Title: Equus caballus AK1 (Adenylate kinase isoenzyme 1) [A0A3Q2IFY3]

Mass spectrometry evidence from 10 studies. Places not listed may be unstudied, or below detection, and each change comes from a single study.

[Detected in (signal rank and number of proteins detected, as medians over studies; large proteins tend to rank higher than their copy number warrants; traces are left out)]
  endometrium; #100 of 2000 (1 study)
  articular cartilage; #260 of 3000 (1 study)
  sperm; #74 of 190 (2 studies, 65 to 83)
  right atrium; #340 of 3900 (2 studies, 280 to 400)
  left atrium; #310 of 3100 (3 studies, 270 to 380)
  left ventricle; #360 of 3600 (2 studies, 280 to 450)
  superficial digital flexor tendon; #410 of 4600 (1 study)
  deep digital flexor tendon; #400 of 3900 (1 study)
  right ventricle; #480 of 4600 (1 study)
  common digital extensor tendon; #470 of 3800 (1 study)
  seminal plasma; #200 of 550 (1 study)
  myofibroblasts; #1700 of 3200 (1 study)